# Drosophila melanogaster Actin-related protein 2/3 complex subunit (Arpc1) [O97182]

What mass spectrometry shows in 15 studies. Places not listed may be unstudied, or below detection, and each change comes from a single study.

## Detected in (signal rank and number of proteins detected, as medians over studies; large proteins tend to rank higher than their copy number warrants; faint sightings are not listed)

prepupa | #300 of 6900 (1 study)
S2 cells | #400 of 1400 (1 study)
S2 cells (Drosophila melanogaster with Cricket paralysis virus) | #400 of 1400 (1 study)
S2R+ cells | #740 of 4200 (1 study)
midgut | #630 of 1900 (2 studies, 260 to 1000)
head | #1100 of 5300 (3 studies, 580 to 1100)
larva | #1500 of 5100 (2 studies, 400 to 2600)
testis | #2200 of 5700 (1 study)
whole body | #2200 of 4900 (2 studies, 2100 to 2200)

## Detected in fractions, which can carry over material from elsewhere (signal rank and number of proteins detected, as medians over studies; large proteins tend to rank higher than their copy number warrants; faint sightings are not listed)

L2-4 cells, chromatin | #410 of 3400 (1 study)
L2-4 cells, cytoplasm | #470 of 3300 (1 study)
L2-4 cells, soluble nuclear extract | #500 of 3800 (1 study)
L2-4 cells, membranes | #670 of 3900 (1 study)

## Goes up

dissected guts of adult female Drosophila melanogaster; P. entomophila infection (16 h) vs uninfected: 1.7× (n=5)
indirect flight muscles of adult Drosophila melanogaster; salm knockdown vs wild type: 2.1× (n=2)

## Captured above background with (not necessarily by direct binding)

anti-Myc immunoprecipitates from Drosophila melanogaster S2 cells; Myc::Ecd del34 pull-down vs mock: 2.7× (n=4)

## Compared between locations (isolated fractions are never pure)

Drosophila melanogaster; jump muscle vs flight muscle: 2× higher (n=2)